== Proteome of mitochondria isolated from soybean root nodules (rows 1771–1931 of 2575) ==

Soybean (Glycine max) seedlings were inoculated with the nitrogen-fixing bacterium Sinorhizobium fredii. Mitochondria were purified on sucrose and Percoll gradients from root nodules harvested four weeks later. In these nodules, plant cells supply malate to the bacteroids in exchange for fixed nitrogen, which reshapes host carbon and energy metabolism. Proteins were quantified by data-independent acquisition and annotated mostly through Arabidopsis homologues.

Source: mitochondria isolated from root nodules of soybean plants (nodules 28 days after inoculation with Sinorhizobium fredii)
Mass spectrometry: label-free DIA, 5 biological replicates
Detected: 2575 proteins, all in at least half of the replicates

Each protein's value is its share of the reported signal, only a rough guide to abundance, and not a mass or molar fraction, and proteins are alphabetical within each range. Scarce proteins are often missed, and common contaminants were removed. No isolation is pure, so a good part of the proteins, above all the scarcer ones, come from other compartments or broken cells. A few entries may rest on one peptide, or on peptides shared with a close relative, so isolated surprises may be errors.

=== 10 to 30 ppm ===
Gene	Description	Matched species	Usual location
3BETAHSD/D2	3beta-hydroxysteroid-dehydrogenase/decarboxylase isoform 2	Arabidopsis thaliana	endoplasmic reticulum
ABCC12	ABC transporter C family member 12	Arabidopsis thaliana	membrane
ABCF1	ABC transporter F family member 1	Arabidopsis thaliana	
ABCI7	Protein ABCI7, chloroplastic	Arabidopsis thaliana	plastid and chloroplast
ABP19A	Auxin-binding protein ABP19a	Prunus persica	secreted and extracellular space
ACA1	Calcium-transporting ATPase 1	Arabidopsis thaliana	plastid and chloroplast
ACR11	ACT domain-containing protein ACR11	Arabidopsis thaliana	plastid and chloroplast
AGD5	ADP-ribosylation factor GTPase-activating protein AGD5	Arabidopsis thaliana	Golgi and endosome
AGD8	Probable ADP-ribosylation factor GTPase-activating protein AGD8	Arabidopsis thaliana	
AGPS1	Glucose-1-phosphate adenylyltransferase large subunit 1	Solanum tuberosum	plastid and chloroplast
AMT1-1	Ammonium transporter 1 member 1	Arabidopsis thaliana	cell membrane
AOX1	Ubiquinol oxidase 1, mitochondrial	Glycine max	mitochondrion
AOX2	Ubiquinol oxidase 2, mitochondrial	Glycine max	mitochondrion
AP17	AP-2 complex subunit sigma	Arabidopsis thaliana	cell membrane and membrane
APX1	L-ascorbate peroxidase, cytosolic	Pisum sativum	cytoplasm
At1g05150	Uncharacterized TPR repeat-containing protein At1g05150	Arabidopsis thaliana	
At1g06690	Uncharacterized oxidoreductase At1g06690, chloroplastic	Arabidopsis thaliana	plastid and chloroplast
At1g09580	Transmembrane emp24 domain-containing protein p24delta3	Arabidopsis thaliana	endoplasmic reticulum
At1g12150	WEB family protein At1g12150	Arabidopsis thaliana	
At1g20300	Pentatricopeptide repeat-containing protein At1g20300, mitochondrial	Arabidopsis thaliana	mitochondrion
At1g50920	Nucleolar GTP-binding protein 1	Arabidopsis thaliana	nucleus and nucleolus
At1g62020	Coatomer subunit alpha-1	Arabidopsis thaliana	cytoplasm and Golgi
At2g18193	AAA-ATPase At2g18193	Arabidopsis thaliana	membrane
At2g19130	G-type lectin S-receptor-like serine/threonine-protein kinase At2g19130	Arabidopsis thaliana	cell membrane
At3g02760	Histidine--tRNA ligase, cytoplasmic	Arabidopsis thaliana	cytoplasm and cytosol
At3g45770	Enoyl-[acyl-carrier-protein] reductase, mitochondrial	Arabidopsis thaliana	mitochondrion
At3g54980	Pentatricopeptide repeat-containing protein At3g54980, mitochondrial	Arabidopsis thaliana	mitochondrion
At5g10020	Probable inactive receptor kinase At5g10020	Arabidopsis thaliana	membrane
At5g11310	Pentatricopeptide repeat-containing protein At5g11310, mitochondrial	Arabidopsis thaliana	mitochondrion
At5g17010	D-xylose-proton symporter-like 2	Arabidopsis thaliana	membrane
At5g27670	Probable histone H2A.5	Arabidopsis thaliana	nucleus and chromosome
At5g53970	Probable aminotransferase TAT2	Arabidopsis thaliana	
BAC1	Mitochondrial arginine transporter BAC1	Arabidopsis thaliana	mitochondrion
BAC2	Mitochondrial arginine transporter BAC2	Arabidopsis thaliana	mitochondrion
CAX3	Vacuolar cation/proton exchanger 3	Arabidopsis thaliana	vacuole
CBSCBSPB1	CBS domain-containing protein CBSCBSPB1	Arabidopsis thaliana	membrane
CCR4-6	Carbon catabolite repressor protein 4 homolog 6	Arabidopsis thaliana	nucleus and cytoplasm
CHER1	Choline transporter protein 1	Arabidopsis thaliana	early endosome membrane and Golgi
CHLH	Magnesium-chelatase subunit ChlH, chloroplastic	Arabidopsis thaliana	plastid and chloroplast
CHMP1B	ESCRT-related protein CHMP1B	Arabidopsis thaliana	cytoplasm and endosome membrane
CKL1	Casein kinase 1-like protein 1	Arabidopsis thaliana	cytoplasm and cell junction
CLV1	Receptor protein kinase CLAVATA1	Arabidopsis thaliana	cell membrane
CSLA2	Glucomannan 4-beta-mannosyltransferase 2	Arabidopsis thaliana	Golgi
CXE2	Probable carboxylesterase 2	Arabidopsis thaliana	
CYP20-1	Peptidyl-prolyl cis-trans isomerase CYP20-1	Arabidopsis thaliana	endoplasmic reticulum and secreted
CYP71A1	Cytochrome P450 71A1	Persea americana	microsome membrane and endoplasmic reticulum
DEX1	Protein DEFECTIVE IN EXINE FORMATION 1	Arabidopsis thaliana	cell membrane
DIM1B	Ribosomal RNA small subunit methyltransferase, mitochondrial	Arabidopsis thaliana	mitochondrion
DIR1	Dirigent protein 1	Arabidopsis thaliana	secreted and extracellular space
DNAJ1	DnaJ protein homolog	Cucumis sativus	cell membrane
DOX1	Alpha-dioxygenase 1	Arabidopsis thaliana	lipid droplet
DPEP	4-alpha-glucanotransferase, chloroplastic/amyloplastic	Solanum tuberosum	plastid and chloroplast
DPMS1	Dolichol-phosphate mannosyltransferase subunit 1	Arabidopsis thaliana	endoplasmic reticulum
FIB2	rRNA 2'-O-methyltransferase fibrillarin 2	Arabidopsis thaliana	nucleus and nucleolus
FK	Delta(14)-sterol reductase	Arabidopsis thaliana	membrane
FRK1	Fructokinase-1	Oryza sativa	
FTSHI2	Probable inactive ATP-dependent zinc metalloprotease FTSHI 2, chloroplastic	Arabidopsis thaliana	plastid and chloroplast
FTSHI5	Probable inactive ATP-dependent zinc metalloprotease FTSHI 5, chloroplastic	Arabidopsis thaliana	plastid and chloroplast
GEP	Probable glutamyl endopeptidase, chloroplastic	Arabidopsis thaliana	plastid and chloroplast
GgCAS1	Cycloartenol synthase	Glycyrrhiza glabra	
GSO2	LRR receptor-like serine/threonine-protein kinase GSO2	Arabidopsis thaliana	cell membrane
GSVIVT00037159001	Peroxidase 5	Vitis vinifera	secreted
HEXO1	Beta-hexosaminidase 1	Arabidopsis thaliana	vacuole
HISN7	Bifunctional phosphatase IMPL2, chloroplastic	Arabidopsis thaliana	plastid and chloroplast
HOP2	Hsp70-Hsp90 organizing protein 2	Arabidopsis thaliana	cytoplasm and nucleus
HPA	Histidinol-phosphate aminotransferase, chloroplastic	Nicotiana tabacum	plastid and chloroplast
impdh	Inosine-5'-monophosphate dehydrogenase	Vigna unguiculata	cytoplasm
infB	Translation initiation factor IF-2, chloroplastic	Rhodomonas salina	plastid and chloroplast
IRL7	Plant intracellular Ras-group-related LRR protein 7	Oryza sativa	
KDSA	2-dehydro-3-deoxyphosphooctonate aldolase	Pisum sativum	cytoplasm
LACS4	Long chain acyl-CoA synthetase 4	Arabidopsis thaliana	
LCB1	Long chain base biosynthesis protein 1	Arabidopsis thaliana	endoplasmic reticulum
lhca3	Chlorophyll a-b binding protein 3, chloroplastic	Pisum sativum	plastid and chloroplast
LHCB4.2	Chlorophyll a-b binding protein CP29.2, chloroplastic	Arabidopsis thaliana	plastid and chloroplast
LOX5	Linoleate 9S-lipoxygenase 5	Arabidopsis thaliana	
MAP65-1	65-kDa microtubule-associated protein 1	Arabidopsis thaliana	nucleus and cytoplasm
MEMB11	Membrin-11	Arabidopsis thaliana	Golgi
MORF3	Multiple organellar RNA editing factor 3, mitochondrial	Arabidopsis thaliana	mitochondrion
MRS2-1	Magnesium transporter MRS2-1	Arabidopsis thaliana	membrane
MSI4	WD-40 repeat-containing protein MSI4	Arabidopsis thaliana	nucleus
MTERF18	Transcription termination factor MTEF18, mitochondrial	Arabidopsis thaliana	mitochondrion
MTERF4	Transcription termination factor MTERF4, chloroplastic	Arabidopsis thaliana	plastid and chloroplast
MTPC1	Metal tolerance protein C1	Arabidopsis thaliana	vacuole
MUR4	UDP-arabinose 4-epimerase 1	Arabidopsis thaliana	Golgi
NAT6	Nucleobase-ascorbate transporter 6	Arabidopsis thaliana	membrane
NPC4	Non-specific phospholipase C4	Arabidopsis thaliana	cell membrane
NUDT26	Nudix hydrolase 26, chloroplastic	Arabidopsis thaliana	plastid and chloroplast
OCT3	Organic cation/carnitine transporter 3	Arabidopsis thaliana	vacuole
Os05g0567100	Aspartic proteinase oryzasin-1	Oryza sativa	vacuole
Os08g0192900	Nucleolin 1	Oryza sativa	nucleus and nucleolus
P21653	Probable aquaporin TIP-type RB7-5A	Nicotiana tabacum	vacuole
P21820	Triosephosphate isomerase, cytosolic	Coptis japonica	cytoplasm
P25804	Cysteine proteinase 15A	Pisum sativum	
P49311	Glycine-rich RNA-binding protein GRP2A	Sinapis alba	nucleus
P4H10	Probable prolyl 4-hydroxylase 10	Arabidopsis thaliana	endoplasmic reticulum
P52780	Glutamine--tRNA ligase	Lupinus luteus	
PAC1	Proteasome subunit alpha type-4	Spinacia oleracea	cytoplasm and nucleus
PCMP-H31	Pentatricopeptide repeat-containing protein At5g52850, chloroplastic	Arabidopsis thaliana	plastid and chloroplast
PDR3	Pleiotropic drug resistance protein 3	Nicotiana tabacum	membrane
PER53	Peroxidase 53	Arabidopsis thaliana	secreted
PER64	Peroxidase 64	Arabidopsis thaliana	secreted
PERK12	Proline-rich receptor-like protein kinase PERK12	Arabidopsis thaliana	cell membrane
PGLP2	Phosphoglycolate phosphatase 2	Arabidopsis thaliana	
PGPS1	CDP-diacylglycerol--glycerol-3-phosphate 3-phosphatidyltransferase 1, chloroplastic/mitochondrial	Arabidopsis thaliana	plastid and chloroplast
PIP2-8	Probable aquaporin PIP2-8	Arabidopsis thaliana	cell membrane
PNC2	Cationic peroxidase 2	Arachis hypogaea	secreted
pod	Peroxidase 15	Ipomoea batatas	secreted
PORA	Protochlorophyllide reductase, chloroplastic	Cucumis sativus	plastid and chloroplast
POT12	Putative potassium transporter 12	Arabidopsis thaliana	cell membrane
PPC16	Phosphoenolpyruvate carboxylase, housekeeping isozyme	Glycine max	cytoplasm
PRPS9	Small ribosomal subunit protein uS9c	Spinacia oleracea	plastid and chloroplast
Q41001	Blue copper protein	Pisum sativum	
Q41651	Peptidyl-prolyl cis-trans isomerase, chloroplastic	Vicia faba	plastid and chloroplast
QKY	Protein QUIRKY	Arabidopsis thaliana	cell membrane and cytoplasm
RCF3	RNA-binding KH domain-containing protein RCF3	Arabidopsis thaliana	nucleus
RDR5	Probable RNA-dependent RNA polymerase 5	Arabidopsis thaliana	
RECQL4B	ATP-dependent DNA helicase Q-like 4B	Arabidopsis thaliana	nucleus
RH30	DEAD-box ATP-dependent RNA helicase 30	Arabidopsis thaliana	nucleus
RH40	DEAD-box ATP-dependent RNA helicase 40	Arabidopsis thaliana	nucleus
RH56	DEAD-box ATP-dependent RNA helicase 56	Arabidopsis thaliana	nucleus
RIN1	RuvB-like protein 1	Arabidopsis thaliana	nucleus
RIN4	RPM1-interacting protein 4	Arabidopsis thaliana	endomembrane system
RPL11	Large ribosomal subunit protein uL11c	Arabidopsis thaliana	plastid and chloroplast
rpl24	Large ribosomal subunit protein uL24c	Rhodomonas salina	plastid and chloroplast
RPL6	Large ribosomal subunit protein uL6c	Arabidopsis thaliana	plastid and chloroplast
RPN11	26S proteasome non-ATPase regulatory subunit 14 homolog	Arabidopsis thaliana	
RPN12A	26S proteasome non-ATPase regulatory subunit 8 homolog A	Arabidopsis thaliana	
RPOT1-TOM	DNA-directed RNA polymerase 1B, mitochondrial	Nicotiana tabacum	mitochondrion
RPOT2-TOM	DNA-directed RNA polymerase 2B, chloroplastic/mitochondrial	Nicotiana tabacum	plastid and chloroplast
RPP2A	Large ribosomal subunit protein P2A	Zea mays	
RPS12	Small ribosomal subunit protein eS12	Hordeum vulgare	
SAC7	Phosphoinositide phosphatase SAC7	Arabidopsis thaliana	endoplasmic reticulum and cytoplasmic vesicle membrane
SBH1	Sphinganine C4-monooxygenase 1	Arabidopsis thaliana	endoplasmic reticulum
SDG40	Protein SET DOMAIN GROUP 40	Arabidopsis thaliana	
SEC5A	Exocyst complex component SEC5A	Arabidopsis thaliana	cytoplasm and cytosol
SERGT1	Peptidyl serine alpha-galactosyltransferase	Arabidopsis thaliana	endoplasmic reticulum
SH3P2	SH3 domain-containing protein 2	Arabidopsis thaliana	cytoplasm and cytoplasmic vesicle
SIP1-2	Aquaporin SIP1-2	Zea mays	membrane
SK	Shikimate kinase, chloroplastic	Solanum lycopersicum	plastid and chloroplast
SMD3B	Small nuclear ribonucleoprotein SmD3b	Arabidopsis thaliana	cytoplasm and cytosol
SPP1	Sucrose-phosphatase 1	Nicotiana tabacum	
SYCO	Cysteine--tRNA ligase, chloroplastic/mitochondrial	Arabidopsis thaliana	plastid and chloroplast
SYNC2	Asparagine--tRNA ligase, cytoplasmic 2	Arabidopsis thaliana	cytoplasm and cytosol
TAAC	Thylakoid ADP,ATP carrier protein, chloroplastic	Arabidopsis thaliana	plastid and chloroplast
TAF15B	Transcription initiation factor TFIID subunit 15b	Arabidopsis thaliana	nucleus
TIC100	Protein TIC 100	Arabidopsis thaliana	plastid and chloroplast
TIC21	Protein TIC 21, chloroplastic	Arabidopsis thaliana	plastid and chloroplast
TIC32	Short-chain dehydrogenase TIC 32, chloroplastic	Pisum sativum	plastid and chloroplast
TPR4	Topless-related protein 4	Arabidopsis thaliana	nucleus
TRX9	Thioredoxin H9	Arabidopsis thaliana	cell membrane
TUBA2	Tubulin alpha-2 chain	Zea mays	cytoplasm and cytoskeleton
UBC36	Ubiquitin-conjugating enzyme E2 36	Arabidopsis thaliana	
UGP3	UTP--glucose-1-phosphate uridylyltransferase 3, chloroplastic	Arabidopsis thaliana	plastid and chloroplast
UPF1	Regulator of nonsense transcripts 1 homolog	Arabidopsis thaliana	cytoplasm and p-body
UPF2	Regulator of nonsense transcripts UPF2	Arabidopsis thaliana	nucleus and nucleolus
VCS	Enhancer of mRNA-decapping protein 4	Arabidopsis thaliana	cytoplasm and p-body
WHY2	Single-stranded DNA-binding protein WHY2, mitochondrial	Solanum tuberosum	mitochondrion
WLIM1	LIM domain-containing protein WLIM1	Arabidopsis thaliana	cytoplasm and cytoskeleton
WSD1	Wax ester synthase/diacylglycerol acyltransferase 1	Arabidopsis thaliana	cell membrane and endoplasmic reticulum
XTH23	Probable xyloglucan endotransglucosylase/hydrolase protein 23	Arabidopsis thaliana	secreted and cell wall
ZEU1	Thymidylate kinase	Arabidopsis thaliana	mitochondrion and cytoplasm